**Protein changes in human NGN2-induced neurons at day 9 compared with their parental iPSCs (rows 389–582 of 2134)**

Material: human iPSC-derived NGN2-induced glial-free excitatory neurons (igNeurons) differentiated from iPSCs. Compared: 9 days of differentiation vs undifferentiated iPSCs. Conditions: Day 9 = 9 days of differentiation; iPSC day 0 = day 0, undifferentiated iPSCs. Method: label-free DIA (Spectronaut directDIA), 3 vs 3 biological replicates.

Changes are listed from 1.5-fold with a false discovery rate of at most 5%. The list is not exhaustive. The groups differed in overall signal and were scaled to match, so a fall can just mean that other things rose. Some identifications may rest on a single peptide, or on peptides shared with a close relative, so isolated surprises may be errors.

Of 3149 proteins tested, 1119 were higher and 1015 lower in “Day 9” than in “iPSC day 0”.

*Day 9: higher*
gene_name	accession	factor	q
ALCAM	Q13740	10-fold	1e-06
MYO18A	Q92614	10-fold	2e-05
DYNC1I1	O14576	10-fold	0.01
BASP1	P80723	10-fold	5e-05
GLIPR2	Q9H4G4	9.9-fold	0.001
PLCL2	Q9UPR0	9.9-fold	1e-05
KLC1	Q07866	9.8-fold	2e-06
CLTB	P09497	9.8-fold	1e-06
ATPAF2	Q8N5M1	9.7-fold	2e-05
S100A10	P60903	9.7-fold	0.002
LINGO1	Q96FE5	9.7-fold	0.0007
CACNA2D1	P54289	9.6-fold	2e-05
ATP6V0A1	Q93050	9.6-fold	2e-06
CCAR1	Q8IX12	9.5-fold	0.0005
KIF5A	Q12840	9.5-fold	9e-06
ANK2	Q01484	9.5-fold	0.0009
KBTBD11	O94819	9.5-fold	0.0006
TBC1D24	Q9ULP9	9.4-fold	4e-05
PYGB	P11216	9.4-fold	1e-06
KIAA1217	Q5T5P2	9.3-fold	0.0004
TRIM2	Q9C040	9.3-fold	3e-06
MTMR9	Q96QG7	9.2-fold	0.004
ANXA2	P07355	9.2-fold	4e-05
STX1B	P61266	8.9-fold	3e-05
TAGLN2	P37802	8.9-fold	2e-05
DDAH1	O94760	8.8-fold	9e-06
CD200	P41217	8.8-fold	1e-05
PREPL	Q4J6C6	8.6-fold	0.002
FMNL2	Q96PY5	8.6-fold	8e-05
MADD	Q8WXG6	8.6-fold	0.0002
KATNAL1	Q9BW62	8.5-fold	5e-06
KIF21B	O75037	8.4-fold	0.0007
AK1	P00568	8.4-fold	1e-06
ATP1B1	P05026	8.3-fold	4e-06
CDS2	O95674	8.3-fold	6e-06
ACYP1	P07311	8.3-fold	6e-05
PPP1R17	O96001	8.2-fold	0.001
DDAH2	O95865	8-fold	3e-06
CLIP2	Q9UDT6	8-fold	7e-05
XIRP2	A4UGR9	8-fold	0.0002
TUBB1	Q9H4B7	8-fold	1e-06
GNG4	P50150	8-fold	6e-06
TTYH3	Q9C0H2	8-fold	0.0003
STX7	O15400	8-fold	2e-06
NAGA	P17050	7.9-fold	0.0008
NAGK	Q9UJ70	7.9-fold	1e-06
SESTD1	Q86VW0	7.9-fold	1e-05
ABAT	P80404	7.7-fold	0.0001
KALRN	O60229	7.7-fold	4e-05
LRRC4B	Q9NT99	7.7-fold	0.0002
NIPSNAP3A	Q9UFN0	7.7-fold	2e-05
AK3	Q9UIJ7	7.5-fold	0.0004
TPD52	P55327	7.5-fold	8e-06
CLASP2	O75122	7.5-fold	3e-06
CFL2	Q9Y281	7.4-fold	3e-06
SV2A	Q7L0J3	7.4-fold	5e-06
PDXP	Q96GD0	7.4-fold	2e-06
VPS13C	Q709C8	7.4-fold	1e-05
COTL1	Q14019	7.4-fold	6e-06
GAA	P10253	7.4-fold	4e-06
NAXD	Q8IW45	7.4-fold	0.0001
TMEFF1	Q8IYR6	7.2-fold	2e-05
BSCL2	Q96G97	7.2-fold	2e-05
SYT11	Q9BT88	7.2-fold	0.02
CTSB	P07858	7.1-fold	6e-06
CAMKV	Q8NCB2	7.1-fold	6e-06
RAP1GDS1	P52306	7.1-fold	4e-06
PDPK1	O15530	7.1-fold	3e-05
SEPTIN6	Q14141	7-fold	6e-05
MAP6	Q96JE9	7-fold	5e-05
CSRP1	P21291	7-fold	0.0002
HADH	Q16836	7-fold	0.0004
CAP2	P40123	7-fold	4e-05
DPYSL4	O14531	7-fold	1e-05
MVP	Q14764	6.9-fold	0.04
GLRX	P35754	6.9-fold	9e-06
CORO7	P57737	6.9-fold	4e-06
DUSP3	P51452	6.9-fold	0.0003
SMARCC2	Q8TAQ2	6.9-fold	2e-05
STX12	Q86Y82	6.8-fold	0.0004
HDAC6	Q9UBN7	6.8-fold	0.0002

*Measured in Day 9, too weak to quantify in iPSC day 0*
gene_name	accession	replicates_detected
RAB9B	Q9NP90	3/3
DOCK3	Q8IZD9	3/3
EPHA4	P54764	3/3
DIP2C	Q9Y2E4	3/3
PPP1R14C	Q8TAE6	3/3
CACNA1E	Q15878	3/3
CARMIL3	Q8ND23	3/3
GRIA4	P48058	3/3
ABCA3	Q99758	3/3
CDH13	P55290	3/3
PRMT2	P55345	3/3
SH3GL2	Q99962	3/3
DIRAS1	O95057	3/3
MTMR7	Q9Y216	3/3
TENM4	Q6N022	3/3
GNB5	O14775	3/3
LY6H	O94772	3/3
SNPH	O15079	3/3
ABLIM2	Q6H8Q1	3/3
SDK2	Q58EX2	3/3
SHC3	Q92529	3/3
MPPED2	Q15777	3/3
DYNLT3	P51808	3/3
TMEFF2	Q9UIK5	3/3
PDE10A	Q9Y233	3/3
F2R	P25116	3/3
SYT17	Q9BSW7	3/3
EVI5L	Q96CN4	3/3
EFNB2	P52799	3/3
TTBK1	Q5TCY1	3/3
SYNE1	Q8NF91	3/3
GFOD1	Q9NXC2	3/3

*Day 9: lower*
gene	accession	factor	q
NOC4L	Q9BVI4	6.1-fold	0.0002
GRWD1	Q9BQ67	6.1-fold	2e-06
BCCIP	Q9P287	6.1-fold	2e-05
RPL7A	P62424	6-fold	2e-05
HMGCS1	Q01581	6-fold	9e-06
IPO4	Q8TEX9	6-fold	3e-06
CSRP2	Q16527	6-fold	7e-05
MLH1	P40692	6-fold	0.0007
UCK2	Q9BZX2	6-fold	5e-06
NOL6	Q9H6R4	5.9-fold	0.0002
CDK12	Q9NYV4	5.9-fold	6e-05
FGF2	P09038	5.9-fold	0.0002
PSAT1	Q9Y617	5.7-fold	6e-06
THOC3	Q96J01	5.7-fold	0.0001
RFC2	P35250	5.7-fold	1e-05
CEBPZ	Q03701	5.7-fold	3e-05
HEATR1	Q9H583	5.6-fold	0.03
TCOF1	Q13428	5.6-fold	1e-05
TXLNG	Q9NUQ3	5.6-fold	0.0002
RAVER1	Q8IY67	5.6-fold	6e-05
RPL6	Q02878	5.6-fold	4e-06
CD2AP	Q9Y5K6	5.6-fold	0.0001
GPT2	Q8TD30	5.6-fold	0.005
RPL8	P62917	5.5-fold	3e-05
NAT10	Q9H0A0	5.5-fold	3e-05
SUPT16H	Q9Y5B9	5.4-fold	1e-05
BYSL	Q13895	5.4-fold	9e-06
RPS8	P62241	5.4-fold	2e-05
UGP2	Q16851	5.4-fold	7e-06
FLNB	O75369	5.3-fold	8e-06
NCL	P19338	5.2-fold	0.0004
LAMB1	P07942	5.2-fold	5e-05
PARD6B	Q9BYG5	5.2-fold	0.002
RFC5	P40937	5.1-fold	0.0001
TOE1	Q96GM8	5.1-fold	0.0002
RPL35A	P18077	5.1-fold	3e-06
MTREX	P42285	5-fold	2e-06
MAT2A	P31153	5-fold	2e-06
DRG1	Q9Y295	5-fold	2e-06
POLR2G	P62487	5-fold	0.0004
WDHD1	O75717	5-fold	0.009
HELLS	Q9NRZ9	5-fold	0.0006
PTBP1	P26599	5-fold	1e-05
TPM1	P09493	5-fold	0.0008
RPS27	P42677	4.9-fold	6e-06
MTHFD1	P11586	4.9-fold	2e-06
ORC5	O43913	4.9-fold	3e-05
SERPINH1	P50454	4.8-fold	5e-05
AP3B1	O00203	4.8-fold	4e-06
MAPK14	Q16539	4.8-fold	0.0001
TP53BP2	Q13625	4.8-fold	0.0004
GNL3	Q9BVP2	4.7-fold	7e-05
BTF3	P20290	4.7-fold	8e-06
EXOSC4	Q9NPD3	4.7-fold	0.05
DSG2	Q14126	4.7-fold	1e-05
IRF3	Q14653	4.7-fold	2e-05
CWC27	Q6UX04	4.7-fold	6e-05
TTLL12	Q14166	4.7-fold	6e-06
ZC3H15	Q8WU90	4.7-fold	5e-05
GALNT7	Q86SF2	4.7-fold	6e-05
IPO8	O15397	4.6-fold	0.0008
RPL32	P62910	4.6-fold	0.0001
SUPT6H	Q7KZ85	4.6-fold	5e-05
RRP12	Q5JTH9	4.6-fold	1e-05
SNX5	Q9Y5X3	4.6-fold	0.0003
RPL34	P49207	4.6-fold	2e-05
RPL18	Q07020	4.5-fold	2e-05
NAP1L1	P55209	4.5-fold	6e-06
ASNS	P08243	4.5-fold	5e-06
PCID2	Q5JVF3	4.5-fold	0.0004
RPS23	P62266	4.5-fold	0.0002
MAGED2	Q9UNF1	4.4-fold	2e-05
LARP4	Q71RC2	4.4-fold	0.001
RNF114	Q9Y508	4.4-fold	2e-05
ARFIP1	P53367	4.4-fold	3e-05
SRPK1	Q96SB4	4.4-fold	0.0009
NELFCD	Q8IXH7	4.4-fold	0.002
PDS5A	Q29RF7	4.3-fold	2e-05
RPL18A	Q02543	4.3-fold	7e-06
EMG1	Q92979	4.3-fold	0.002
WDR4	P57081	4.3-fold	4e-05